Title: 30S ribosomal protein S4, chloroplastic (LOC_Os03g05980), Oryza sativa

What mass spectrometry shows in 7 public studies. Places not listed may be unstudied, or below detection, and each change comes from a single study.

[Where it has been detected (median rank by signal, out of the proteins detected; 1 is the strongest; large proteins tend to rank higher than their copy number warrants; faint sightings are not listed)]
* shoot (Oryza sativa with Rhizoctonia solani)	no. 110 of 4300 (1 study)
* shoot	no. 120 of 4300 (1 study)
* seedling	no. 240 of 4200 (1 study)
* leaf	no. 250 of 2200 (4 studies, 150 to 2900)
* leaf (Oryza sativa with Magnaporthe oryzae)	no. 630 of 2300 (1 study)
* leaf (Oryza sativa with Schizotetranychus oryzae)	no. 310 of 510 (1 study)
* anther	no. 880 of 1700 (1 study)

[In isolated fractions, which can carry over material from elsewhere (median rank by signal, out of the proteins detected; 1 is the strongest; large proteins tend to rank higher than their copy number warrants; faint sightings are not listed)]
* shoot, extracellular vesicles	no. 82 of 3900 (1 study)
* shoot, extracellular vesicles (Oryza sativa with Rhizoctonia solani)	no. 160 of 3300 (1 study)